Bos taurus Persulfide dioxygenase ETHE1, mitochondrial (ETHE1)

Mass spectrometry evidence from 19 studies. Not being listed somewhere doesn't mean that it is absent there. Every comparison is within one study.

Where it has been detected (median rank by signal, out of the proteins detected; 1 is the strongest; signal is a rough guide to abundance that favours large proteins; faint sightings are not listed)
rumen wall  #81 of 560 (1 study)
rumen epithelium  #240 of 3000 (1 study)
liver  #120 of 720 (1 study)
cumulus cells  #500 of 2100 (1 study)
submandibular gland  #650 of 3100 (1 study)
kidney  #1000 of 5200 (1 study)
granulosa cells  #960 of 4100 (1 study)
corpus luteum  #650 of 1700 (1 study)
endometrial epithelial cells  #670 of 1700 (1 study)
testis  #1400 of 4400 (1 study)
blastocyst  #970 of 2200 (2 studies, 640 to 1300)
soft palate epithelial cells (Bos taurus with Foot-and-mouth disease virus)  #1100 of 2400 (1 study)
peripheral blood lymphocytes  #1000 of 1900 (1 study)
sperm  #1600 of 2500 (1 study)
anterior pituitary  #2200 of 3800 (1 study)
arcuate nucleus  #3000 of 4300 (1 study)

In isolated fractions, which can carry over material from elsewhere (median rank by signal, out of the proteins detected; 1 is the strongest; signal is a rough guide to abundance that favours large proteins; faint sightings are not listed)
heart, mitochondria  #330 of 3500 (1 study)
endometrium, decellularized extracellular matrix  #520 of 1900 (1 study)
oviduct, decellularized extracellular matrix  #700 of 2500 (1 study)

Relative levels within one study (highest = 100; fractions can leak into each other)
endometrium decellularized extracellular matrix 100, oviduct decellularized extracellular matrix 63, ovarian cortex decellularized extracellular matrix 57, ovarian medulla decellularized extracellular matrix 46

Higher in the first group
primary bovine myoblast lines derived from skeletal muscle and expanded in culture; conventional differentiation medium vs undifferentiated myoblasts in myoblast medium: 1.7x (n=2)